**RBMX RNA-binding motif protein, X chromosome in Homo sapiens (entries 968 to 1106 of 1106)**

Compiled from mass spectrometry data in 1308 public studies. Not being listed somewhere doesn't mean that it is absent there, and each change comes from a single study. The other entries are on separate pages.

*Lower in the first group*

day 60 vs day 5 of maturation, wild type, in human iPSC-derived cardiomyocytes: 2.4-fold (n=3)
day 60 vs day 5 of maturation, cTnC D65A mutant, in human iPSC-derived cardiomyocytes: 7.3-fold (n=3)
day 17 of differentiation vs day 0, in human induced pluripotent stem cells differentiated into keratinocytes in culture: 1.6-fold (n=5)
heat shock (3 h recovery) vs mock shock, in NP-40-soluble proteins of human K562 cells: 1.5-fold (n=3)
MYLIP knockdown vs non-targeting control, in lysosomes isolated by Lyso-IP from human K562 CRISPRi cells (total lysosomal extract): 1.6-fold (n=3)
ATP6V1E1 knockdown vs non-targeting control, in lysosomes isolated by Lyso-IP from human K562 CRISPRi cells (total lysosomal extract): 2.3-fold (n=3)
hepatocellular carcinoma vs intrahepatic cholangiocarcinoma on normal liver, in fresh-frozen tumour tissue from patients with liver or bile duct cancers: 1.8-fold (n=6)
LNCaP prostate cancer cells vs benign RWPE-1 cells, both in MEM, in human LNCaP prostate cancer cells vs human RWPE-1 benign prostate epithelial cells: 1.7-fold (n=3)
M1 macrophages vs monocytes, in monocyte-derived myeloid cells from healthy human blood donors vs monocytes from healthy human blood donors: 1.8-fold (n=3)
M2 macrophages vs monocytes, in monocyte-derived myeloid cells from healthy human blood donors vs monocytes from healthy human blood donors: 1.9-fold (n=3)
palbociclib (7 days) vs DMSO, in serum-containing medium, in human MDA-MB-231 breast cancer cells: 2.1-fold (n=2)
palbociclib (7 days) vs DMSO, serum-free medium for the last 24 h, in human MDA-MB-231 breast cancer cells: 1.7-fold (n=3)
M2c (M-CSF, then IL-10) vs M1 (GM-CSF, then LPS and IFN-γ), in primary human monocyte-derived macrophages differentiated in vitro from blood CD14+ monocytes: 3.9-fold (n=4)
3D neurosphere culture vs 2D monolayer culture, in iPSC-derived neural stem cells from human donors: 1.3-fold (n=5)
PC3 prostate cancer cells vs benign RWPE-1 cells, both in MEM, in human PC3 prostate cancer cells vs human RWPE-1 benign prostate epithelial cells: 1.6-fold (n=3)
prostate cancer (all five grades pooled) vs benign prostatic hyperplasia, in prostate tissue from men after radical prostatectomy: 2-fold (n=5)
day 18 vs day 0 of neuronal induction, 2D culture, in human ReNcell neural stem cells differentiated into neurons: 1.5-fold (n=2)
day 18 vs day 0 of neuronal induction, 3D culture, in human ReNcell neural stem cells differentiated into neurons: 2-fold (n=2)
palbociclib alone (enlarged) vs palbociclib plus Torin1 for 6 days, in human RPE1 cells arrested in G1 with palbociclib: 1.3-fold (n=3)
6 h recovery vs no recovery after 1.75 mM formaldehyde, wild type, in DNA-cross-linked proteins purified (PxP) from human RPE1 cells: 3.5-fold (n=3)
6 h recovery vs no recovery after 1.75 mM formaldehyde, CSB knockout, in DNA-cross-linked proteins purified (PxP) from human RPE1 cells: 5.1-fold (n=3)
10 µM TBBPA vs DMSO (4 days), in in vitro differentiated human SGBS adipocytes: 1.7-fold (n=4)
retinoic acid then retinoic acid plus TPA in 3% FBS for 6 days vs undifferentiated, in human SH-SY5Y neuroblastoma cells: 1.7-fold (n=3)
2 days after wounding vs 1 day after wounding, in full-thickness skin biopsies from leg wounds of healthy older adults: 1.5-fold (n=14)
periprosthetic joint infection vs non-infectious arthroplasty failure, in sonicate fluid from arthroplasty components removed at revision surgery from people: 4.4-fold (n=24)
MZ1-resistant vs parental, in human SUM159 breast cancer cells: 1.9-fold (n=4)
Semliki Forest virus infection vs mock, in human THP-1 cells: 1.7-fold (n=4)
aging vs control, in human WI-38 fibroblast cells: 2.2-fold

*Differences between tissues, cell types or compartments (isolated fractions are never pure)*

embryonal carcinoma cells vs foreskin fibroblasts, in Homo sapiens: 2.2-fold higher (n=3)
primary adipocytes vs stromal vascular fraction, in Homo sapiens: 2.3-fold lower (n=7)
CAF secretome vs colorectal cancer cell secretome, in Homo sapiens culture medium: 2.1-fold lower (n=9)
nucleus vs cytosol, resting cells, in Homo sapiens CD4+ T cells: 2.3-fold higher (n=3)
isolated cerebral vessels vs bulk cortical tissue, in cortical brain tissue of healthy adult humans: 4.3-fold higher (n=4)
nucleus vs cytoplasm in mock-infected cells, in Homo sapiens cultured cells: 220-fold higher (n=4)
embryonic stem cells vs foreskin fibroblasts, in Homo sapiens: 3.3-fold higher (n=3)
fibroblasts vs iPSCs, in Homo sapiens: 1.3-fold lower (n=3)
foreskin fibroblasts vs H9 embryonic stem cells, in Homo sapiens: 1.6-fold lower (n=3)
foreskin fibroblasts vs HS980 embryonic stem cells, in Homo sapiens: 1.6-fold lower (n=3)
plasma membrane vs crude membrane in HBMEC/ciB cells, in Homo sapiens HBMEC/ciB cells: 1.8-fold lower (n=3)
nuclear fraction vs cytoplasmic fraction, in Homo sapiens HEK293F cells: 98-fold higher (n=4)
microsomes vs cell lysate, in human HEK293T cells expressing cleavable epitope-tagged REEP5: 7.9-fold higher (n=3)
microsomes vs cell lysate, in human HEK293T cells expressing cleavable epitope-tagged SEC61b: 6.8-fold higher (n=3)
neurites vs somata, wild-type ZNF804A, in Homo sapiens iPSC-derived cortical neurons: 2.8-fold lower (n=5)
100,000 g pellet vs 10,000 g pellet, in extracellular vesicles from conditioned medium of human Jurkat cells: 4.1-fold lower (n=3)
CD44-negative GLAST-negative oligodendrocyte-like cells vs CD44-positive GLAST-positive astrocyte-like cells, in sorted cells of the IDH1-mutant astrocytoma-derived line LGG275 after growth factor withdrawal: 1.5-fold higher (n=3)
MoVes vs small EVs, in extracellular vesicles from human MDA-MB-231 breast cancer cells: 4.2-fold lower (n=3)
nucleus vs whole cell input, in human neural stem cells: 5.9-fold higher (n=4)
nucleus vs cytosol, in human neural stem cells: 5.9-fold higher (n=4)
hSYN1::dTomato+ neurons vs SOX2::EGFP+ progenitors at day 40, in Homo sapiens: 1.4-fold higher (n=3)
subacromial bursa vs supraspinatus tendon, in Homo sapiens: 1.5-fold lower (n=7)
small extracellular vesicles vs cell lysate, in human SW480 colorectal cancer cells: quantified only in SW480 lysate (n=3)
small membrane-bound remnants vs cell lysate, in human SW480 colorectal cancer cells: quantified only in SW480 lysate (n=3)
large extracellular vesicles vs cell lysate, in human SW620 colorectal cancer cells: 23-fold lower (n=3)
small membrane-bound remnants vs cell lysate, in human SW620 colorectal cancer cells: 8.4-fold lower (n=3)

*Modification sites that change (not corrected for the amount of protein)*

K86 ubiquitination (diGly remnant on lysine) (P38159): CCNF knockout vs wild type, in human SH-SY5Y cells: 2.8-fold higher (n=4)
S102 phosphorylation (P38159): Salmonella infection (30 min) vs uninfected, in human HCT116 cells: 2.1-fold lower (n=3)
S124 phosphorylation (P38159): 10% serum (10 min) vs untreated, in human BT-474 cells: 2.4-fold lower (n=4)
S124 phosphorylation (P38159): 10% serum (10 min) vs untreated, in human cardiac myocytes (HCM) in culture: 2-fold lower (n=4)
S124 phosphorylation (P38159): 10% serum (10 min) vs untreated, in human DLD-1 cells: 1.5-fold lower (n=4)
S124 phosphorylation (P38159): 10% serum (10 min) vs untreated, in human ML-1 cells: 3.7-fold lower (n=4)
S124 phosphorylation (P38159): 8 days vs 0 min of differentiation, in human pluripotent stem cells differentiating into cerebral organoids: 1.7-fold higher (n=4)
S141 phosphorylation (P38159): 10% serum (10 min) vs untreated, in human cardiac myocytes (HCM) in culture: 19-fold higher (n=4)
S141 phosphorylation (P38159): 10% serum (10 min) vs untreated, in human HaCaT cells: 9.9-fold higher (n=4)
S141 phosphorylation (P38159): 10% serum (10 min) vs untreated, in human ML-1 cells: 3.4-fold higher (n=4)
S141 phosphorylation (P38159): DYRK1A(WT)-SFB overexpression vs parental, in human RPE-1 retinal pigment epithelial cells: 1.6-fold lower (n=4)
S165 phosphorylation (P38159): vvDD-IL2 vaccinia virus infection vs mock, in human PANC-1 pancreatic carcinoma cells: 1.7-fold higher (n=4)
S165 phosphorylation (P38159): 4 days vs 0 min of differentiation, in human pluripotent stem cells differentiating into cerebral organoids: 1.6-fold higher (n=4)
S165 phosphorylation (P38159): 8 days vs 0 min of differentiation, in human pluripotent stem cells differentiating into cerebral organoids: 1.9-fold higher (n=4)
S174 phosphorylation (P38159): vvDD-IL2 vaccinia virus infection vs mock, in human PANC-1 pancreatic carcinoma cells: 1.4-fold higher (n=4)
S175 phosphorylation (P38159): kinase-dead DYRK1A(K188R)-SFB vs wild-type DYRK1A-SFB overexpression, in human RPE-1 retinal pigment epithelial cells: 1.7-fold lower (n=4)
S189 phosphorylation (P38159): DYRK1A(WT)-SFB overexpression vs parental, in human RPE-1 retinal pigment epithelial cells: 1.8-fold lower (n=4)
S189 phosphorylation (P38159): kinase-dead DYRK1A(K188R)-SFB vs wild-type DYRK1A-SFB overexpression, in human RPE-1 retinal pigment epithelial cells: 1.7-fold higher (n=4)
S189 phosphorylation (P38159): 4 days vs 0 min of differentiation, in human pluripotent stem cells differentiating into cerebral organoids: 1.5-fold higher (n=4)
S189 phosphorylation (P38159): 8 days vs 0 min of differentiation, in human pluripotent stem cells differentiating into cerebral organoids: 1.5-fold higher (n=4)
S208 phosphorylation (P38159): lapatinib (24 h) vs DMSO, in human OE19 oesophageal adenocarcinoma cells: 2.1-fold lower (n=3)
S215 phosphorylation (P38159): vvDD-IL2 vaccinia virus infection vs mock, in human PANC-1 pancreatic carcinoma cells: 1.6-fold lower (n=4)
S219 phosphorylation (P38159): vvDD-IL2 vaccinia virus infection vs mock, in human PANC-1 pancreatic carcinoma cells: 1.8-fold higher (n=4)
S219 phosphorylation (P38159): 8 days vs 0 min of differentiation, in human pluripotent stem cells differentiating into cerebral organoids: 1.4-fold higher (n=4)
S221 phosphorylation (P38159): 8 days vs 0 min of differentiation, in human pluripotent stem cells differentiating into cerebral organoids: 1.4-fold higher (n=4)
S222 phosphorylation (P38159): vvDD-IL2 vaccinia virus infection vs mock, in human PANC-1 pancreatic carcinoma cells: 2.9-fold higher (n=4)
S249 phosphorylation (P38159): YBX1 shRNA knockdown vs non-targeting shRNA, in human HEL erythroleukemia cells carrying JAK2 V617F: 3.7-fold lower (n=4)
S249 phosphorylation (P38159): 4 days vs 0 min of differentiation, in human pluripotent stem cells differentiating into cerebral organoids: 2-fold higher (n=4)
S249 phosphorylation (P38159): 8 days vs 0 min of differentiation, in human pluripotent stem cells differentiating into cerebral organoids: 2.1-fold higher (n=4)
S261 phosphorylation (P38159): 4 days vs 0 min of differentiation, in human pluripotent stem cells differentiating into cerebral organoids: 1.4-fold higher (n=4)
S261 phosphorylation (P38159): 8 days vs 0 min of differentiation, in human pluripotent stem cells differentiating into cerebral organoids: 1.5-fold higher (n=4)
S273 phosphorylation (P38159): 10% serum (10 min) vs untreated, in human HaCaT cells: 8.4-fold higher (n=4)
S277 phosphorylation (P38159): 8 days vs 0 min of differentiation, in human pluripotent stem cells differentiating into cerebral organoids: 1.5-fold higher (n=4)
S280 phosphorylation (P38159): additional 10% serum (10 min) vs untreated, in human SU-DHL-4 cells: 2.4-fold higher (n=4)
S291 phosphorylation (P38159): DYRK1A(WT)-SFB overexpression vs parental, in human RPE-1 retinal pigment epithelial cells: 1.5-fold lower (n=4)
S315 phosphorylation (P38159): DYRK1A(WT)-SFB overexpression vs parental, in human RPE-1 retinal pigment epithelial cells: 2-fold lower (n=4)
S315 phosphorylation (P38159): kinase-dead DYRK1A(K188R)-SFB vs wild-type DYRK1A-SFB overexpression, in human RPE-1 retinal pigment epithelial cells: 1.4-fold higher (n=4)
S316 phosphorylation (P38159): vvDD-IL2 vaccinia virus infection vs mock, in human PANC-1 pancreatic carcinoma cells: 2.3-fold higher (n=4)
S316 phosphorylation (P38159): DYRK1A(WT)-SFB overexpression vs parental, in human RPE-1 retinal pigment epithelial cells: 2.1-fold lower (n=4)
S316 phosphorylation (P38159): kinase-dead DYRK1A(K188R)-SFB vs wild-type DYRK1A-SFB overexpression, in human RPE-1 retinal pigment epithelial cells: 2.2-fold higher (n=4)
S323 phosphorylation (P38159): vvDD-IL2 vaccinia virus infection vs mock, in human PANC-1 pancreatic carcinoma cells: 2.5-fold higher (n=4)
S326 phosphorylation (P38159): vvDD-IL2 vaccinia virus infection vs mock, in human PANC-1 pancreatic carcinoma cells: 2-fold higher (n=4)
S326 phosphorylation (P38159): kinase-dead DYRK1A(K188R)-SFB vs wild-type DYRK1A-SFB overexpression, in human RPE-1 retinal pigment epithelial cells: 1.3-fold lower (n=4)
S328 phosphorylation (P38159): vvDD-IL2 vaccinia virus infection vs mock, in human PANC-1 pancreatic carcinoma cells: 1.3-fold higher (n=4)
S330 phosphorylation (P38159): 10% serum (10 min) vs untreated, in human DLD-1 cells: 130-fold lower (n=4)
S330 phosphorylation (P38159): vvDD-IL2 vaccinia virus infection vs mock, in human PANC-1 pancreatic carcinoma cells: 1.3-fold higher (n=4)
S332 phosphorylation (P38159): 10% serum (10 min) vs untreated, in human DLD-1 cells: 3.5-fold higher (n=4)
S332 phosphorylation (P38159): cisplatin for 24 h vs untreated, V5 control cells, in human OVCAR5 ovarian cancer cells: quantified only in V5 cisplatin 24h (n=4)
S332 phosphorylation (P38159): DYRK1A(WT)-SFB overexpression vs parental, in human RPE-1 retinal pigment epithelial cells: 1.5-fold lower (n=4)
S332 phosphorylation (P38159): kinase-dead DYRK1A(K188R)-SFB vs wild-type DYRK1A-SFB overexpression, in human RPE-1 retinal pigment epithelial cells: 1.5-fold higher (n=4)
S332 phosphorylation (P38159): differentiated adipocytes (solvent) vs preadipocytes, in differentiated human SGBS adipocytes at day 12 vs human SGBS preadipocytes: 1.5-fold higher (n=4)
S332 phosphorylation (P38159): 8 days vs 0 min of differentiation, in human pluripotent stem cells differentiating into cerebral organoids: 1.5-fold higher (n=4)
S336 phosphorylation (P38159): vvDD-IL2 vaccinia virus infection vs mock, in human PANC-1 pancreatic carcinoma cells: 1.4-fold higher (n=4)
S337 phosphorylation (P38159): 10% serum (10 min) vs untreated, in human HaCaT cells: 34-fold higher (n=4)
S337 phosphorylation (P38159): cisplatin for 24 h vs untreated, V5-CT45 cells, in human OVCAR5 ovarian cancer cells: 2.8-fold lower (n=4)
S337 phosphorylation (P38159): vvDD-IL2 vaccinia virus infection vs mock, in human PANC-1 pancreatic carcinoma cells: 1.3-fold higher (n=4)
S337 phosphorylation (P38159): DYRK1A(WT)-SFB overexpression vs parental, in human RPE-1 retinal pigment epithelial cells: 1.5-fold lower (n=4)
S352 phosphorylation (P38159): RICTOR shRNA vs scrambled shRNA, both not irradiated, in human ACHN kidney cancer cells with RICTOR shRNA vs human ACHN kidney cancer cells with scrambled shRNA: 1.5-fold lower (n=4)
S352 phosphorylation (P38159): activation for 6 h vs unstimulated, in human Jurkat T cells: 2.5-fold higher (n=3)
S352 phosphorylation (P38159): lapatinib (24 h) vs DMSO, in human OE19 oesophageal adenocarcinoma cells: 2-fold lower (n=3)
S352 phosphorylation (P38159): cisplatin for 24 h vs untreated, V5 control cells, in human OVCAR5 ovarian cancer cells: 2.1-fold lower (n=4)
S352 phosphorylation (P38159): cisplatin for 24 h vs untreated, V5-CT45 cells, in human OVCAR5 ovarian cancer cells: 2.7-fold lower (n=4)
S352 phosphorylation (P38159): vvDD-IL2 vaccinia virus infection vs mock, in human PANC-1 pancreatic carcinoma cells: 1.7-fold higher (n=4)
S352 phosphorylation (P38159): USP7 inhibitor (2 h) vs untreated, in human retinal pigment epithelial cells: 1.3-fold lower (n=3)
S352 phosphorylation (P38159): USP7 inhibitor (4 h) vs untreated, in human retinal pigment epithelial cells: 1.6-fold lower (n=2)
S352 phosphorylation (P38159): DYRK1B-SFB overexpression (doxycycline, 36 h) vs DYRK1B control line, in human RPE1 epithelial cells: 1.5-fold higher (n=2)
S352 phosphorylation (P38159): kinase-dead DYRK1A(K188R)-SFB vs wild-type DYRK1A-SFB overexpression, in human RPE-1 retinal pigment epithelial cells: 1.4-fold lower (n=4)
S352 phosphorylation (P38159): 2 µM rosiglitazone vs solvent control, in differentiated human SGBS adipocytes at day 12: quantified only in rosiglitazone (n=4)
S352 phosphorylation (P38159): differentiated adipocytes (solvent) vs preadipocytes, in differentiated human SGBS adipocytes at day 12 vs human SGBS preadipocytes: quantified only in preadipocytes (n=4)
S352 phosphorylation (P38159): 4 days vs 0 min of differentiation, in human pluripotent stem cells differentiating into cerebral organoids: 1.7-fold higher (n=4)
S352 phosphorylation (P38159): 8 days vs 0 min of differentiation, in human pluripotent stem cells differentiating into cerebral organoids: 1.7-fold higher (n=4)
S58 phosphorylation (P38159): 4 days vs 0 min of differentiation, in human pluripotent stem cells differentiating into cerebral organoids: 1.6-fold higher (n=4)
S58 phosphorylation (P38159): 8 days vs 0 min of differentiation, in human pluripotent stem cells differentiating into cerebral organoids: 1.6-fold higher (n=4)
S88 phosphorylation (P38159): CT45 siRNA vs control siRNA, carboplatin, in human 59M ovarian cancer cells: 2.1-fold lower (n=4)
S88 phosphorylation (P38159): cardiac progenitor cell EVs (30 min) vs PBS, in human HMEC-1 microvascular endothelial cells: 1.9-fold higher (n=3)
S88 phosphorylation (P38159): activation for 6 h vs unstimulated, in human Jurkat T cells: 9.2-fold higher (n=3)
S88 phosphorylation (P38159): cisplatin for 24 h vs untreated, V5 control cells, in human OVCAR5 ovarian cancer cells: 2-fold lower (n=4)
S88 phosphorylation (P38159): cisplatin for 24 h vs untreated, V5-CT45 cells, in human OVCAR5 ovarian cancer cells: 1.9-fold lower (n=4)
S88 phosphorylation (P38159): 2 µM rosiglitazone vs solvent control, in differentiated human SGBS adipocytes at day 12: 4.8-fold higher (n=4)
S88 phosphorylation (P38159): differentiated adipocytes (solvent) vs preadipocytes, in differentiated human SGBS adipocytes at day 12 vs human SGBS preadipocytes: 23-fold lower (n=4)
S88 phosphorylation (P38159): 4 days vs 0 min of differentiation, in human pluripotent stem cells differentiating into cerebral organoids: 1.6-fold higher (n=4)
S88 phosphorylation (P38159): 8 days vs 0 min of differentiation, in human pluripotent stem cells differentiating into cerebral organoids: 1.9-fold higher (n=4)
Y313 phosphorylation (P38159): 30 min anti-IgM stimulation vs unstimulated, both with DMSO solvent, in human BL-2 Burkitt lymphoma cells: 3-fold higher (n=2)
Y320 phosphorylation (P38159): 10% serum (10 min) vs untreated, in human cardiac myocytes (HCM) in culture: 4.7-fold lower (n=4)
Y335 tyrosine phosphorylation (P38159): CSK inhibitor (120 min) vs DMSO, in human DOHH2 B-cell lymphoma cells: 1.9-fold lower (n=3)